LDBPK_342510, Guanine nucleotide-binding protein subunit beta-like protein in Leishmania donovani

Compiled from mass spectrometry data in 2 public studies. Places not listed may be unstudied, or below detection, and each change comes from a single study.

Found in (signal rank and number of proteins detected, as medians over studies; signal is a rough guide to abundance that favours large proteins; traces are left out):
  cultured cells  rank 3400 of 5800 (2 studies, 3200 to 3600)

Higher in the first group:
  24 h spermidine starvation vs spermidine-supplemented 0 h, in Leishmania donovani spermidine synthase deletion (del-spdsyn) promastigotes: 1.7-fold (n=3)
  48 h spermidine starvation vs spermidine-supplemented 0 h, in Leishmania donovani spermidine synthase deletion (del-spdsyn) promastigotes: 1.4-fold (n=3)